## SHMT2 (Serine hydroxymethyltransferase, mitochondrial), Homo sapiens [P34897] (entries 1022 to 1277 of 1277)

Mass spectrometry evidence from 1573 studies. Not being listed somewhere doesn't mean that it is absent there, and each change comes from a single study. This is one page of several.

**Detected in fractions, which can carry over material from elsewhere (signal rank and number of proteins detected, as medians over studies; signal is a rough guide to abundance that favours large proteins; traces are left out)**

  glomerulus, cellular fraction: #670 of 2300 (1 study)
  IMR-90 cells, insoluble fraction: #1200 of 7300 (1 study)
  KM12L4a cells, culture medium: #750 of 2700 (1 study)
  HEK293 cells, Sarkosyl-soluble fraction: #840 of 3300 (1 study)
  Huh7 cells, nucleus: #940 of 4200 (1 study)
  iPSC-derived astrocytes, extracellular vesicles (Homo sapiens with JC polyomavirus): #880 of 3600 (1 study)
  HEK293T cells, microsomes: #1200 of 6400 (1 study)
  HCT116 cells, culture medium: #730 of 2500 (1 study)
  cancer-associated fibroblasts, culture medium: #950 of 4100 (1 study)
  colorectal cancer cell lines, culture medium: #970 of 4100 (1 study)
  pancreatic ductal adenocarcinoma cells, secretome: #840 of 3100 (1 study)
  SK-N-BE(2)-C cells, plasma membrane: #1100 of 4900 (1 study)
  iPSC-derived astrocytes, extracellular vesicles: #1000 of 3600 (1 study)
  neuroblastoma xenograft, plasma membrane: #1200 of 4500 (1 study)
  BEAS-2B cells, nucleus: #1000 of 3600 (1 study)
  fibroblasts, cytosol (Homo sapiens with Murine respirovirus): #1400 of 5900 (1 study)
  cerebral cortex, synaptoneurosomes: #1300 of 5400 (1 study)
  RPE1 cells, chromatin: #1200 of 4600 (1 study)
  fibroblasts, cytosol: #1400 of 6100 (1 study)
  bronchial epithelial cells, mucus: #1200 of 4000 (1 study)
  angular gyrus, Sarkosyl-soluble fraction: #1200 of 4000 (1 study)
  retina, RIPA buffer extract: #1300 of 4600 (1 study)
  A549 cells, late endosomes (Homo sapiens with Influenza A virus): #1700 of 7200 (1 study)
  spinal cord, synaptoneurosomes: #1500 of 5500 (1 study)
  A549 cells, early endosomes (Homo sapiens with Influenza A virus): #1800 of 7400 (1 study)

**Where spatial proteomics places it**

  mitochondrion: U2OS cells, MRC-5 cells, fibroblasts, HFFF2 cells, liver, HEK293 cells, SGBS adipocytes, THP-1 cells, iPSC-CMs, CFBE41o- cells, A549 cells

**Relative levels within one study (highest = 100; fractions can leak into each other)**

  T47D cells 100, HCC1419 cells 79, HCC1143 cells 73, MCF7 cells 67, down to BT-20 cells 55
  SUM185PE cells 100, HCC2157 cells 60, BT-549 cells 43, MDA-MB-468 cells 41, down to MDA-MB-231 cells 38
  induced pluripotent stem cells 100, neural progenitor cells 48, cortical neurons 36
  hepatocytes 100, Kupffer cells 18, hepatic stellate cells 17, liver sinusoidal endothelial cells 12
  ACHN cells 100, Caki-1 cells 73, Caki-2 cells 53, ECRF24 cells 48, down to A-498 cells 47
  HL-60 cells 100, ML-2 cells 53, SIG-M5 cells 46, SD-1 cells 43, down to KG-1a cells 14
  AsPC-1 cells 100, MIA PaCa-2 cells 60, PL45 cells 49, Hs 766T cells 42
  Caco-2 cells membranes 100, SK-BR-3 cells membranes 64, PNT2 cells membranes 30
  NUGC cells 100, MKN cells 90, HFE cells 40
  fractions of trophectoderm stem cells: nanovesicles 100, whole 65, extracellular vesicles 18
  Jurkat cells 100, CAL-33 cells 72, HEK293T cells 62, SK-N-AS cells 37
  stromal vascular fraction 100, white adipose tissue 45, adipocytes 37
  HuH-1 cells 100, HepG2 cells 93, Huh7 cells 77, HuH-6 cells 75, down to HLF cells 31
  K562 cells 100, SK-MEL-147 cells 90, Jurkat cells 89, SK-MEL-2 cells 75, down to NCI-H2030 cells 48
  SW1990 cells 100, AsPC-1 cells 93, Panc 10.05 cells 85, HPAC cells 75, down to PANC-1 cells 37
  LNCaP cells 100, HEK293 cells 45, HepG2 cells 44, U2OS cells 43, down to GAMG cells 20
  HuH-1 cells 100, HepG2 cells 93, Huh7 cells 77, Huh-6 cells 75, down to HLF cells 31
  PANC-1 and stellate cell co-culture 100, PANC-1 cells 100, pancreatic stellate cells 43
  bone marrow reticulocytes 100
  MCF10A cells 100, MDA-MB-231 cells 44, BT-549 cells 43
  fractions of HEK293T cells: whole 100, REEP5-positive ER membrane vesicles 54, microsomes 42
  fractions of HEK293T cells: whole 100, SEC61b-positive ER membrane vesicles 55, microsomes 40
  fractions of MDA-MB-231 cells: motile vesicles 100, blebbisomes 48, large extracellular vesicles 34, small extracellular vesicles 13

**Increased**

  22Rv1 prostate cancer cells vs benign RWPE-1 cells, both in MEM, in human 22Rv1 prostate cancer cells vs human RWPE-1 benign prostate epithelial cells: 1.6× (n=3)
  EBV infection (4 days) vs uninfected, in primary B cells isolated from human peripheral blood and cultured: 1.7× (n=3)
  EBV infection (7 days) vs uninfected, in primary B cells isolated from human peripheral blood and cultured: 1.8× (n=3)
  EBV infection (14 days) vs uninfected, in primary B cells isolated from human peripheral blood and cultured: 1.5× (n=3)
  EBV infection (28 days) vs uninfected, in primary B cells isolated from human peripheral blood and cultured: 1.3× (n=3)
  ARDS vs healthy control, in sorted CD14++CD16- classical blood monocytes of adults: 4.3× (n=4)
  triple-negative breast tumor vs matched adjacent non-tumor tissue, in surgically resected breast tissue from patients with triple-negative breast cancer: 2.7× (n=9)
  96 h after BCR stimulation vs before stimulation, in primary chronic lymphocytic leukemia B cells from peripheral blood of patients, cultured ex vivo: 1.7× (n=6)
  colon tumour vs non-tumour mucosa, in extracellular vesicles isolated from the interstitium of human colon tissue: 2.3× (n=10)
  primary colorectal cancer tumour vs normal colon tissue, in formalin-fixed paraffin-embedded tissue from colorectal cancer patients: 1.8× (n=16)
  colorectal cancer tumor vs adjacent normal tissue, in colon tissue from colorectal cancer patients: 1.7× (n=45)
  colorectal adenocarcinoma vs matched benign colonic mucosa, in colorectal adenocarcinoma tissue of colorectal cancer patients vs colonic mucosa of colorectal cancer patients: 2.2× (n=15)
  invasive carcinoma vs FOXJ1-negative epithelium, in laser-microdissected epithelial cells from human fallopian tube lesions and high-grade serous carcinoma: 2.2× (n=6)
  V8 protease (24 h) vs vehicle control, in culture medium of human HaCaT keratinocytes: 3.8× (n=5)
  Barth syndrome vs non-failing donors, in left ventricular heart tissue of humans: 3.5× (n=13)
  MRPS27 knockout vs wild type, in human HEK293 cells: 2× (n=4)
  hypoxia (1% O2, 1 week) vs normoxia (21% O2), in human HEK293 wild-type cells: 1.7× (n=3)
  DMAC1 knockout vs wild type, in human HEK293T cells: 1.9× (n=3)
  NDUFA8 knockout vs wild type, in human HEK293T cells: 1.8× (n=3)
  NDUFB3 knockout vs wild type, in human HEK293T cells: 1.6× (n=3)
  NDUFS2 knockout vs wild type, in human HEK293T cells: 1.6× (n=3)
  ATP5PD knockout vs wild type, in human HEK293T cells: 1.9× (n=3)
  14 days on 2D polystyrene vs day 0, in CD34-positive hematopoietic stem cells from mobilized peripheral blood of healthy donors, expanded in vitro: 1.5× (n=4)
  14 days on 3D PDMS scaffolds vs day 0, in CD34-positive hematopoietic stem cells from mobilized peripheral blood of healthy donors, expanded in vitro: 1.6× (n=4)
  HCMV infection (72 h) vs mock, in ZAP knockout cells, in human HFF-1 foreskin fibroblasts: 1.5× (n=4)
  narciclasine (24 h) vs DMSO, in human HMC3 microglial cells: 1.6× (n=3)
  Torin2 (24 h) vs DMSO, in human HMC3 microglial cells: 1.8× (n=3)
  replicative senescent vs proliferative, in NP-40-insoluble fraction of human IMR90 lung fibroblasts: 1.5× (n=4)
  serum starvation (0.01% FBS, 1 day) vs complete medium, in proliferative early-passage human IMR90 lung fibroblasts: 1.5× (n=3)
  ATG12 knockout vs wild type, in day-12 induced neurons derived from human H9 embryonic stem cells: 1.6× (n=3)
  day 14 of neuronal induction vs undifferentiated iPSCs, in human iPSC-derived cells carrying doxycycline-inducible NGN2, cultured feeder-free: 1.6× (n=3)
  iPSC 201B7 vs parental dermal fibroblasts, in human induced pluripotent stem cells 201B7 vs human dermal fibroblasts HDF1388 in culture: 2.9× (n=3)
  aneurysm tissue without thrombus vs control aorta, in infrarenal abdominal aorta tissue from human adults: 4× (n=5)
  lesional psoriasis skin vs healthy control skin, in laser-microdissected inner epidermis (excluding stratum corneum) of human skin biopsies: 1.6× (n=8)
  JC polyomavirus infection (day 21) vs mock infection, in small extracellular vesicles from the supernatant of human iPSC-derived astrocytes: 1.5× (n=4)
  JC polyomavirus infection (day 28) vs mock infection, in small extracellular vesicles from the supernatant of human iPSC-derived astrocytes: 2.4× (n=4)
  TNFα and IL-1β stimulation (14 days) vs unstimulated, in small extracellular vesicles from the supernatant of human iPSC-derived astrocytes: 3.3× (n=5)
  day 10 of neuronal differentiation vs undifferentiated iPSCs, in human KOLF2.1J iPSCs differentiated into neurons in culture: 1.5× (n=5)
  day 5 vs day 3 of doxycycline-induced NGN3 differentiation, in human NGN3-inducible iPSC-derived neurons (NGN3m line) differentiated in culture: 1.7× (n=3)
  day 17 of differentiation vs day 0 iPSCs, in human Ff-I01 iPSCs differentiated into hepatocyte-like cells in 2D culture: 2.6× (n=2)
  day 21 of differentiation vs day 0 iPSCs, in human Ff-I01 iPSCs differentiated into hepatocyte-like cells in 2D culture: 1.6× (n=3)
  imatinib-resistant ImR vs parental K562, both drug-free, in human K562 chronic myeloid leukemia cells and their imatinib-resistant derivative ImR: 1.4× (n=4)
  RUNX1 depletion vs control, in RNA-crosslinked protein interphase (OOPS) from human KU812 cells: 1.4× (n=3)
  liver metastasis vs normal adjacent colon mucosa, in liver tissue of patients with metastatic colorectal cancer vs colon tissue of patients with metastatic colorectal cancer: 2.3× (n=4)
  LNCaP prostate cancer cells vs benign RWPE-1 cells, both in MEM, in human LNCaP prostate cancer cells vs human RWPE-1 benign prostate epithelial cells: 1.8× (n=3)
  compound T (48 h) vs DMSO, in human LNCaP cells: 1.6× (n=3)
  lung tumor vs normal tumor-adjacent tissue, in lung tissue of non-small cell lung cancer patients: 1.8× (n=25)
  large cell neuroendocrine carcinoma vs adenocarcinoma, in early-stage non-small cell lung cancer tumours: 1.4× (n=10)
  squamous cell carcinoma vs adenocarcinoma, in primary non-small cell lung tumours from patients: 1.5× (n=24)
  E14 (1 µM, 18 h) vs DMSO, in human MM.1S multiple myeloma cells: 2.4× (n=4)
  day 59 duct-like organoids vs day 13 pancreatic progenitors, in pancreatic cells differentiated in vitro from human embryonic stem cell line HUES8: 1.7× (n=3)
  signet ring carcinoma cells vs non-cancerous epithelial cells, in laser-microdissected cells from formalin-fixed prostate tissue of a patient with signet ring cell carcinoma: 3.6× (n=3)
  differentiation for 10 days vs undifferentiated, wild type, in human SH-SY5Y neuroblastoma cells: 1.7× (n=3)
  long-term endurance training vs untrained, in men, in vastus lateralis skeletal muscle of adult men: 1.4× (n=9)
  2 days after wounding vs 1 day after wounding, in full-thickness skin biopsies from leg wounds of healthy older adults: 1.5× (n=14)
  7 days after wounding vs 1 day after wounding, in full-thickness skin biopsies from leg wounds of healthy older adults: 1.7× (n=14)
  FB23-2 (8 µM, 24 h) vs DMSO, in patient-derived SU-DIPGXIII diffuse midline glioma cells: 2.3× (n=3)
  SW620 vs SW480 cells, in human SW620 colorectal adenocarcinoma cells vs human SW480 colorectal adenocarcinoma cells: 1.7× (n=3)
  chronic vs acute stimulation at day 8, in in vitro stimulated primary human T cells: 1.9× (n=3)
  Semliki Forest virus infection vs mock, in human THP-1 cells: 1.9× (n=4)
  MVA infection (12 h) vs mock-infected (12 h), in PMA-differentiated human THP-1 macrophages: 1.4× (n=2)
  etoposide-resistant WERI-ETOR vs parental WERI-RB1, in human WERI-RB1 retinoblastoma cells: 1.6× (n=5)
  MS chronic inactive lesion vs MS periplaque white matter, in laser-microdissected formalin-fixed post-mortem human brain tissue: 3.7× (n=3)

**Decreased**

  ulipristal acetate (12 weeks) vs before treatment, in laser-capture microdissected lobular epithelium and peri-lobular stroma from breast tissue of premenopausal women: 1.7× (n=4)
  BT-549 triple-negative breast cancer cells vs non-tumorigenic MCF-10A cells, in human BT-549 breast cancer cells vs human MCF-10A breast epithelial cells: 2.2× (n=9)
  hESC-macrophage engraftment vs no macrophages, day 3, in engineered cardiac microtissues from human embryonic stem cell-derived cardiomyocytes and fibroblasts: 1.8× (n=7)
  hESC-macrophage engraftment vs no macrophages, day 14, in engineered cardiac microtissues from human embryonic stem cell-derived cardiomyocytes and fibroblasts: 1.7× (n=9)
  day 43 vs day 0 of differentiation, in human cerebral organoids derived from stem cells: 1.3× (n=4)
  day 70 vs day 0 of differentiation, in human cerebral organoids derived from stem cells: 1.7× (n=4)
  day 120 vs day 0 of differentiation, in human cerebral organoids derived from stem cells: 1.6× (n=4)
  cortical organoids (IDMA medium) vs undifferentiated iPSCs, in 10-week cortical organoids differentiated from human induced pluripotent stem cells vs human induced pluripotent stem cells (UCLiOO017-A-1 line): 2.6× (n=3)
  cortical organoids (BrainPhys medium) vs undifferentiated iPSCs, in 10-week cortical organoids differentiated from human induced pluripotent stem cells vs human induced pluripotent stem cells (UCLiOO017-A-1 line): 1.6× (n=3)
  14 days of differentiation (PBS) vs undifferentiated, in human neural stem cells differentiated in culture for 14 days vs human neural stem cells in culture: 2× (n=3)
  3D bioreactor vs 2D plate culture, supermeres, in conditioned medium of human DiFi colorectal cancer cells: quantified only in Supermere 2D (n=3)
  embryoid body differentiation vs undifferentiated stem cells, in embryoid bodies differentiated from human H9 embryonic stem cells vs human H9 embryonic stem cells: 1.3× (n=3)
  embryoid body differentiation vs undifferentiated stem cells, in embryoid bodies differentiated from human HS980 embryonic stem cells vs human HS980 embryonic stem cells: 1.5× (n=3)
  neoplastic parenchyma vs histologically healthy acinar parenchyma, in microdissected parenchymal regions of pancreas from pancreatic ductal adenocarcinoma patients: 1.6× (n=9)
  cerebral amyloid angiopathy vs non-demented controls (Braak 0-3), in frontal cortex tissue homogenates from human donors: 1.5× (n=5)
  Httex1 72Q-GFP vs GFP alone, in urea-soluble insoluble fraction of human HEK293 cells transfected with huntingtin exon 1 constructs: 2× (n=3)
  AAV5 triple transfection (72 h) vs mock transfection, in human FreeStyle 293-F (HEK293) suspension cells: 1.6× (n=3)
  MLN4924 vs DMSO in complete medium, in human HEK293T cells: 1.7× (n=4)
  day 12 of hepatogenic differentiation vs day 0 undifferentiated, in human induced pluripotent stem cells undergoing hepatogenic differentiation: 2.3× (n=4)
  day 12 of HC3X differentiation vs day 0 undifferentiated, in human induced pluripotent stem cells undergoing hepatogenic differentiation: 1.9× (n=4)
  HNF4A DNA-binding domain deletion vs wild type, at day 16, in immature hepatocytes (day 16 of differentiation) derived from human embryonic stem cells: 1.8× (n=4)
  ionizing radiation-induced senescence vs proliferating cells, in human hTERT RPE-1 retinal pigment epithelial cells: 2.3× (n=4)
  induced hepatocytes vs iPSCs, both control, in induced hepatocytes differentiated from human iPSCs in culture vs human induced pluripotent stem cells: 1.7× (n=5)
  Ngn2-induced neurons (18 days) vs hiPSCs, in human hiPSC-derived Ngn2-induced neurons vs human hiPSCs: 2.2× (n=2)
  day 4 vs day 0 of neuronal differentiation, in H9 human embryonic stem cells differentiating into induced neurons by NGN2 induction: 1.4× (n=2)
  day 6 vs day 0 of neuronal differentiation, in H9 human embryonic stem cells differentiating into induced neurons by NGN2 induction: 1.4× (n=2)
  day 12 vs day 0 of neuronal differentiation, in H9 human embryonic stem cells differentiating into induced neurons by NGN2 induction: 1.3× (n=2)
  9 days of differentiation vs undifferentiated iPSCs, in human iPSC-derived NGN2-induced glial-free excitatory neurons (igNeurons) differentiated from iPSCs: 2.3× (n=3)
  day 15 vs day 9 of differentiation, in human iPSC-derived NGN2-induced glial-free excitatory neurons (igNeurons) differentiated from iPSCs: 1.6× (n=3)
  day 40 neurons vs undifferentiated iPSCs, in human iPSC-derived NGN2-induced glial-free excitatory neurons (igNeurons) differentiated from iPSCs: 5.4× (n=3)
  day 11 of differentiation vs day 0 iPSCs, in human Ff-I01 iPSCs differentiated into hepatocyte-like cells in 2D culture: 1.7× (n=3)
  chronic BRAF-inhibitor resistant vs parental, both DMSO-treated, in human K029A melanoma cells: 1.3× (n=3)
  ATP6V1E1 knockdown vs non-targeting control, in lysosomes isolated by Lyso-IP from human K562 CRISPRi cells (total lysosomal extract): 1.3× (n=3)
  diabetic kidney disease vs non-diseased kidney, in formalin-fixed paraffin-embedded kidney explant tissue from humans: 1.6× (n=5)
  hepatocellular carcinoma tumor vs adjacent non-tumor tissue, in liver tissue from patients with hepatocellular carcinoma: 2× (n=124)
  hepatocellular carcinoma tumor vs matched adjacent non-tumor tissue, in liver tissue of hepatocellular carcinoma patients: 1.7× (n=8)
  lymphocyte-rich hepatocellular carcinoma vs adjacent normal tissue, in formalin-fixed paraffin-embedded liver tissue from patients with hepatocellular carcinoma: 1.7× (n=13)
  severe alcohol-related hepatitis vs healthy liver, in RIPA-soluble protein fraction of human liver tissue: 1.6× (n=11)
  CL1-5 cell line vs CL1-0 cell line, in membrane proteins from human lung adenocarcinoma cell lines: 2.4× (n=3)
  cisplatin-resistant vs cisplatin-sensitive, in human MDA-MB-231 triple-negative breast cancer cells: 1.6× (n=3)
  palbociclib (7 days) vs DMSO, in serum-containing medium, in human MDA-MB-231 breast cancer cells: 1.4× (n=2)
  TR-57 (150 nM, 48 h) vs DMSO vehicle, in human MDA-MB-231 triple-negative breast cancer cells: 2.7× (n=11)
  MDA-MB-231 triple-negative breast cancer cells vs non-tumorigenic MCF-10A cells, in human MDA-MB-231 breast cancer cells vs human MCF-10A breast epithelial cells: 2.3× (n=9)
  100 nM crenolanib vs DMSO control, in extracellular vesicles secreted by human MOLM-14 acute myeloid leukemia cells: 1.5× (n=3)
  neural progenitor cells vs pluripotent stem cells, in neural progenitor cells differentiated from human induced pluripotent stem cells vs human induced pluripotent stem cells: 1.9× (n=6)
  day 21 neural stem cells vs day 0 iPSCs, in 3D neural stem cell spheroids derived from human SBAD2 iPSCs by neural induction vs human SBAD2 induced pluripotent stem cells: 1.6× (n=5)
  pancreatic ductal adenocarcinoma vs normal, in formalin-fixed paraffin-embedded pancreas tissue from people: 2× (n=9)
  PC3 prostate cancer cells vs benign RWPE-1 cells, both in MEM, in human PC3 prostate cancer cells vs human RWPE-1 benign prostate epithelial cells: 1.9× (n=3)
  doxycycline-induced EWSR1-FLI1 knockdown vs untreated, in human RD-ES Ewing sarcoma cells with doxycycline-inducible EWSR1-FLI1 shRNA: 1.5× (n=3)
  day 8 vs day 0 of neuronal induction, 2D culture, in human ReNcell neural stem cells differentiated into neurons: 1.4× (n=2)
  palbociclib 6 days vs 2 days, in human RPE1 cells arrested in G1 with palbociclib: 1.4× (n=3)
  ADAMTS9 knockout vs wild type, in human RPE-1 cell lysates: 1.3× (n=4)
  differentiated vs undifferentiated, wild type, in human SH-SY5Y neuroblastoma cells: 3.5× (n=3)
  periprosthetic joint infection vs non-infectious arthroplasty failure, in sonicate fluid from arthroplasty components removed at revision surgery from people: 2.7× (n=24)
  TNF plus cycloheximide (24 h) vs before treatment, in culture supernatant of human THP-1 cells: 1.9× (n=4)
  TNF plus Smac mimetic plus IDN-6556 (3 h) vs untreated, in culture supernatant of human U937 cells: 3× (n=4)
  IDN-6556 added to TNF plus Smac mimetic (3 h), in culture supernatant of human U937 cells: 3.2× (n=4)
  TNF plus Smac mimetic plus IDN-6556 (7 h) vs untreated, in culture supernatant of human U937 cells: 3.6× (n=4)
  reconditioning with whole blood vs decellularized, in tissue-engineered human veins: 1.4× (n=15)
  severe obesity vs non-obese controls, in visceral abdominal adipose tissue of adults: 1.8× (n=16)
  aging vs control, in human WI-38 fibroblast cells: 2.4×

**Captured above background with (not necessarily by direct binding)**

  anti-RBPMS pull-down vs IgG control, in immunoprecipitates from human embryonic stem cells: quantified only in RBPMS IP (n=3)
  UXT BioID vs EGFP BioID, starvation, in streptavidin pull-downs of BioID-labelled proteins from human Flp-In T-REx 293 cells: 2.9× (n=3)
  HA lysosome IP vs FLAG control IP, both DMSO-treated, in lysosome immunoprecipitates (LysoIP, HA-tagged) from patient-derived glioblastoma stem-like cells vs FLAG-tag control immunoprecipitates from patient-derived glioblastoma stem-like cells: 2× (n=4)
  HUWE1 pull-down vs IgG control, parental cells, in immunoprecipitates from parental human HCT116 cells: 4.3× (n=3)
  HUWE1 pull-down vs IgG control, HUWE1-WT cells, in immunoprecipitates from human HCT116 cells with the wild-type HUWE1 cysteine re-introduced at the endogenous locus: 2× (n=3)
  TOM20-miniTurbo BioID vs CPT1A-miniTurbo BioID control, in streptavidin pull-downs of biotinylated proteins from human HCT116 cells expressing endogenous miniTurbo fusions: 6.1× (n=2)
  PP1alpha pull-down vs GFP alone, in Strep-Tactin pull-downs from human HEK293 Flp-In T-REx cells stably expressing Strep-HA tagged bait proteins: 3.1× (n=3)
  P44L HA-N-MYC pull-down vs control pull-down, in anti-HA pull-downs from human HEK293 cells: quantified only in P44L N-MYC (n=2)
  EHMT2-BirA*Flag pull-down vs BirA*Flag alone, in streptavidin pull-downs from human HEK293 cells: 14× (n=3)
  MTS-APEX2 labelling pull-down vs negative control, in streptavidin pull-downs of biotin-labelled proteins from human HEK293 cells expressing mitochondrial matrix-targeted APEX2: 8.3× (n=3)
  RIPK2-miniTurbo pull-down vs GFP-miniTurbo, both DMSO, in streptavidin pull-downs of miniTurbo proximity labelling in human Flp-In T-REx 293 cells: 2.5× (n=3)
  HA-CCDC127 pull-down vs mock, both in FAM136A knockout cells, in anti-HA immunoprecipitates from human HEK293 Flp-In T-REx FAM136A knockout cells grown on glucose: 2.3× (n=4)
  ubiquitin pull-down vs empty beads, in Strep-Tactin pull-downs from human HEK293T cell lysate: 3.1× (n=3)
  TRMT112-BirA* pull-down vs BirA* alone, in BioID streptavidin pull-downs from human HEK293T cells: quantified only in TRMT112 WT (n=5)
  GPER1-APEX2 proximity labelling vs APEX2-NES control, in streptavidin pull-downs of biotinylated proteins from human HEK293T cells transiently expressing APEX2 fusion proteins: 7.6× (n=3)
  GPER1-APEX2 with estradiol vs APEX2-NES control, in streptavidin pull-downs of biotinylated proteins from human HEK293T cells transiently expressing APEX2 fusion proteins: 11× (n=3)
  Af1521 beads vs empty beads, with macrodomain 1 mutant PARP14 expressed, in Af1521 macrodomain pull-downs from human HEK293T cells expressing YFP-PARP14 vs empty control-bead pull-downs from human HEK293T cells expressing YFP-PARP14: 2× (n=5, technical repeats)
  AIFM1-HA pull-down vs mock, in anti-HA pull-downs from human HEK293T AIFM1 knockout cells: 4.1× (n=4)
  BirA*-KRasG12V pull-down vs BirA* alone, cells on plastic dishes, in streptavidin pull-downs from a human pancreatic cell line (KP4, Suit-2 or h6c7) expressing BirA* constructs: 2.4× (n=3)
  endocytosed biotinylated capture vs control capture, hypoxia, in streptavidin pull-downs from patient-derived glioblastoma culture U3047MG: 9× (n=3)
  surface-biotinylated capture vs control capture, hypoxia, in streptavidin pull-downs from patient-derived glioblastoma culture U3017MG: 6.4× (n=3)
  endocytosed biotinylated capture vs control capture, hypoxia, in streptavidin pull-downs from patient-derived glioblastoma culture U3017MG: 6.2× (n=3)
  surface biotinylation pull-down vs non-biotinylated control, in KMT2A-rearranged B-cell precursor acute lymphoblastic leukemia patient-derived xenograft cells isolated from spleens of NSG mice: 3× (n=11)
  G3BP1-APEX vs NES-APEX pull-down, both with DMSO and arsenate stress, in streptavidin pull-downs of APEX-biotinylated proteins from tetracycline-induced human U2OS cells under sodium arsenate stress: 4.4× (n=3)

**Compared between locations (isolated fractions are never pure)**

  embryonal carcinoma cells vs foreskin fibroblasts, in Homo sapiens: 1.6× higher (n=3)
  primary adipocytes vs stromal vascular fraction, in Homo sapiens: 2.4× lower (n=7)
  density fraction 7 (mitochondria-enriched EVs) vs fraction 4 (endo-lysosomal-enriched EVs), in extracellular vesicles isolated by density gradient from postmortem brain tissue of individuals with Alzheimer's disease: 7.7× higher (n=8)
  density fraction 8 vs fraction 1, in extracellular vesicles isolated by density gradient from postmortem brain tissue of individuals with Alzheimer's disease: 12× higher (n=5)
  immune-enriched vs tumor-enriched cellular neighborhood, in archival FFPE triple-negative breast cancer tissue, laser-microdissected cellular neighborhoods: 2.2× lower (n=4)
  membrane/organelle fraction vs cytosol, resting cells, in Homo sapiens CD4+ T cells: 5.1× higher (n=3)
  CD8+ T cells vs B cells, in Homo sapiens: 4.5× lower (n=4)
  cortical plate vs ventricular zone, in microdissected layers of human developing neocortex: 2.4× lower (n=4, technical repeats)
  nucleus vs cytoplasm in mock-infected cells, in Homo sapiens cultured cells: 2.3× lower (n=4)
  cultured fibroblasts vs cultured keratinocytes, in Homo sapiens: 1.8× lower (n=5)
  supermeres vs extracellular vesicle pellet, 2D culture, in conditioned medium of human DiFi colorectal cancer cells: 2.4× lower (n=3)
  exomeres vs extracellular vesicle pellet, 3D culture, in conditioned medium of human DiFi colorectal cancer cells: 3.8× lower (n=3)
  supermeres vs extracellular vesicle pellet, 3D culture, in conditioned medium of human DiFi colorectal cancer cells: quantified only in EV pellet 3D (n=3)
  fibroblasts vs embryonic stem cells, in Homo sapiens: 2.8× lower (n=3)
  fibroblasts vs iPSCs, in Homo sapiens: 1.5× lower (n=3)
  foreskin fibroblasts vs H9 embryonic stem cells, in Homo sapiens: 1.6× lower (n=3)
  foreskin fibroblasts vs HS980 embryonic stem cells, in Homo sapiens: 1.5× lower (n=3)
  nuclear vs cytoplasmic fraction, mock-infected, in Homo sapiens foreskin fibroblasts: 4× lower (n=3)
  tumor cell regions vs cancer-associated fibroblast regions, in Homo sapiens: 1.9× higher (n=3)
  HBMEC/ciB vs hCMEC/D3 plasma membrane, in Homo sapiens plasma membrane: 1.5× lower (n=3)
  nuclear fraction vs cytoplasmic fraction, in Homo sapiens HEK293F cells: 7.9× lower (n=4)
  microsomes vs cell lysate, in human HEK293T cells expressing cleavable epitope-tagged REEP5: 2.4× lower (n=3)
  microsomes vs cell lysate, in human HEK293T cells expressing cleavable epitope-tagged SEC61b: 2.6× lower (n=3)
  hepatic stellate cells vs hepatocytes, in Homo sapiens: 5× lower (n=3)
  HepG2 cells vs PH5CH hepatocytes, in Homo sapiens: 1.7× higher (n=3)
  HLE cells vs PH5CH hepatocytes, in Homo sapiens: 1.6× lower (n=3)
  Huh-7 Lunet hepatoma cells vs HEK293 cells, in Homo sapiens: 1.9× higher (n=4)
  HUVECs vs iPSCs, in Homo sapiens: 2.3× lower (n=3)
  neurites vs somata, wild-type ZNF804A, in Homo sapiens iPSC-derived cortical neurons: 1.5× lower (n=5)
  30,000 g pellet vs 10,000 g pellet, in extracellular vesicles from conditioned medium of human Jurkat cells: 2.9× lower (n=3)
  100,000 g pellet vs 10,000 g pellet, in extracellular vesicles from conditioned medium of human Jurkat cells: 5.7× lower (n=3)
  liver sinusoidal endothelial cells vs hepatocytes, in Homo sapiens: 8.2× lower (n=3)
  low-density vs normal-density neutrophils, both from G-CSF-treated donors, in Homo sapiens: 4.2× higher (n=6)
  low-density vs normal-density neutrophils, both after surgery, in Homo sapiens: 18× higher (n=4)
  MoVes vs small EVs, in extracellular vesicles from human MDA-MB-231 breast cancer cells: 7.7× higher (n=3)
  monocytes vs CD8+ T cells, in Homo sapiens: 2.5× higher (n=4)
  nucleus vs cytosol, in human neural stem cells: 1.6× lower (n=4)
  hSYN1::dTomato+ neurons vs SOX2::EGFP+ progenitors at day 40, in Homo sapiens: 1.3× lower (n=3)
  ductal organoids vs exocrine tissue, in Homo sapiens: 3.7× higher (n=2)
  islets vs exocrine tissue, non-pregnant, in Homo sapiens: 2.4× lower (n=6)
  stroma vs tumor epithelium, in Homo sapiens: 2.2× lower (n=15)
  PC3 vs 22RV1 cells, both vehicle controls in full medium, in Homo sapiens: 2.1× lower (n=2)
  regulatory T cells vs conventional CD4+ T cells, in Homo sapiens: 3.7× higher (n=3)
  RKO cells vs iPSCs, in Homo sapiens: 1.4× higher (n=3)
  SCC-25 cells vs HSC-6 cells, in Homo sapiens: 2× lower (n=3)
  small extracellular vesicles vs cell lysate, in human SW480 colorectal cancer cells: quantified only in SW480 lysate (n=3)
  large extracellular vesicles vs cell lysate, in human SW480 colorectal cancer cells: 110× lower (n=3)
  small membrane-bound remnants vs cell lysate, in human SW480 colorectal cancer cells: 8.3× lower (n=3)
  small extracellular vesicles vs cell lysate, in human SW620 colorectal cancer cells: 120× lower (n=3)
  large extracellular vesicles vs cell lysate, in human SW620 colorectal cancer cells: 26× lower (n=3)
  small membrane-bound remnants vs cell lysate, in human SW620 colorectal cancer cells: 2.6× lower (n=3)
  fibroblast-like synoviocytes vs mesenchymal stromal cells, in Homo sapiens: 1.6× lower (n=5)
  extracellular vesicles vs whole cell lysate, in Homo sapiens trophectoderm stem cells: 3.4× lower (n=6)
  whole adipose tissue vs stromal vascular fraction, in Homo sapiens: 2.1× lower (n=7)

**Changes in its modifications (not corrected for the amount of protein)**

  S266 phosphorylation (P34897): MRTX1257 (72 h) vs DMSO, in human NCI-H358 lung cancer cells: 2× lower (n=4)
  S266 phosphorylation (P34897): DYRK1A(WT)-SFB overexpression vs parental, in human RPE-1 retinal pigment epithelial cells: 1.6× lower (n=4)
  S266 phosphorylation (P34897): kinase-dead DYRK1A(K188R)-SFB vs wild-type DYRK1A-SFB overexpression, in human RPE-1 retinal pigment epithelial cells: 1.3× higher (n=4)
  S266 phosphorylation (P34897): LB-100 (4 µM, 12 h) vs untreated, in human SW-480 colorectal adenocarcinoma cells: 1.6× lower (n=4)
  S48 phosphorylation (P34897): USP7 inhibitor (4 h) vs untreated, in human retinal pigment epithelial cells: 1.7× higher (n=2)